## CL 78:12

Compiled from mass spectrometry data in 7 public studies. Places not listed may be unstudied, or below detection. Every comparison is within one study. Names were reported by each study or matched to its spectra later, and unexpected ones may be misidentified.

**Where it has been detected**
kidney (Mus musculus)	2 studies
sciatic nerve (Mus musculus)	2 studies
retina (Mus musculus)	1 study
skeletal muscle (Mus musculus)	1 study
heart (Mus musculus)	1 study
colon (Rattus norvegicus)	1 study
intestinal neoplasm (Rattus norvegicus)	1 study

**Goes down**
fish oil vs no fish oil, both with AOM — colon of rats — 3.4x (n=3)
30 days after rotator cuff tear vs before tear — left supraspinatus muscle of rats — 3.3x (n=5)
60 days after rotator cuff tear vs before tear — left supraspinatus muscle of rats — 5.6x (n=5)